**Rattus norvegicus Serine/threonine-protein phosphatase 2A 65 kDa regulatory subunit A beta isoform (Ppp2r1b)**

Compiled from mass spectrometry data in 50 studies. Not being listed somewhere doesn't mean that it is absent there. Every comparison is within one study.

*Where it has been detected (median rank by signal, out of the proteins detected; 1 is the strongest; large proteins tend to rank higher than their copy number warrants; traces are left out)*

brain — no. 330 of 2800 (4 studies, 290 to 550)
spermatids — no. 460 of 4200 (1 study)
spermatocytes — no. 480 of 4300 (1 study)
trigeminal ganglion — no. 730 of 4800 (1 study)
spleen — no. 570 of 2600 (1 study)
heart — no. 500 of 1900 (4 studies, 310 to 3000)
NR8383 cells — no. 710 of 3700 (2 studies, 650 to 760)
heart primordium — no. 1200 of 7200 (1 study)
testis — no. 790 of 3000 (4 studies, 580 to 1100)
right ventricle — no. 470 of 1000 (1 study)
muscle — no. 570 of 1400 (1 study)
retina — no. 420 of 690 (1 study)
INS-1 832/13 cells — no. 920 of 3200 (1 study)
heart ventricle — no. 780 of 2100 (1 study)
lateral septum — no. 1100 of 3800 (1 study)
C6 cells — no. 670 of 1300 (1 study)
liver — no. 890 of 2400 (5 studies, 730 to 1300)
cardiomyocytes — no. 1100 of 3500 (2 studies, 320 to 1900)
spinal cord — no. 1400 of 5500 (4 studies, 560 to 3600)
kidney — no. 1400 of 4000 (6 studies, 810 to 2400)
primitive heart tube — no. 1900 of 7100 (1 study)
lung — no. 1800 of 6400 (2 studies, 510 to 3200)
NR8383 macrophages — no. 870 of 1300 (1 study)
Sertoli cells — no. 1700 of 4400 (1 study)
thymus — no. 1600 of 3800 (1 study)
skeletal muscle — no. 1400 of 2600 (2 studies, 470 to 2300)
R28 cells — no. 1800 of 4200 (1 study)
RCS cells — no. 1700 of 3400 (1 study)
prostate — no. 1900 of 3900 (1 study)
astrocytes — no. 1800 of 3700 (1 study)
oligodendrocyte precursor cells — no. 1900 of 3400 (1 study)
PC12 cells — no. 2000 of 3600 (3 studies, 580 to 2300)
cultured neuronal cells — no. 2800 of 6300 (1 study)
INS-1 cells — no. 2800 of 5000 (1 study)
INS-1E cells — no. 4200 of 10000 (1 study)
kidney tubules — no. 3200 of 5900 (1 study)
cerebellar white matter — no. 3100 of 4900 (1 study)
hippocampus — no. 4300 of 8000 (3 studies, 130 to 5100)
neurointermediate lobe of pituitary — no. 4500 of 7000 (1 study)

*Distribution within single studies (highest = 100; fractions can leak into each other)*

brain 100, heart 49, skeletal muscle 48, lung 42, down to liver 23
testis 100, kidney 34, skeletal muscle 26, lung 16
brain 100, testis 52, kidney 38, liver 30
fractions of INS-1E cells: cytoplasm 100, whole 44, nucleus 29, membranes 10

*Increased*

Tbx18 transduction vs GFP transduction [neonatal rat ventricular myocytes in culture]: 1.6× (n=5)

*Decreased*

Staufen2 knockdown vs control shRNA [cultured cortical neurons of rat]: 1.7× (n=4)
7-day myotubes vs undifferentiated myoblasts [membrane-enriched fraction of rat L6 myoblast cell line differentiated into myotubes]: 1.3× (n=3)

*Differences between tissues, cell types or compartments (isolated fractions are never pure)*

synaptic vesicle fraction vs synaptosome fraction [Rattus norvegicus brain]: 7.2× lower (n=3)
brain vs liver [Rattus norvegicus]: 3.2× higher (n=3)
cytoplasm vs total lysate [Rattus norvegicus INS-1E cells]: 1.8× higher (n=3)
membrane fraction vs total lysate [Rattus norvegicus INS-1E cells]: 4.9× lower (n=3)
nucleus vs total lysate [Rattus norvegicus INS-1E cells]: 1.6× lower (n=3)
tubules vs glomeruli, after ex vivo perifusion [Rattus norvegicus]: 7.4× higher (n=3)
liver vs brain [Rattus norvegicus]: 4.7× lower (n=8, technical repeats)
lung vs kidney [Rattus norvegicus]: 2.4× lower (n=4)
testis vs liver, both fresh frozen [Rattus norvegicus]: 1.6× higher (n=4)
testis vs kidney [Rattus norvegicus]: 3× higher (n=4)
testis vs liver [Rattus norvegicus]: 1.7× higher (n=3)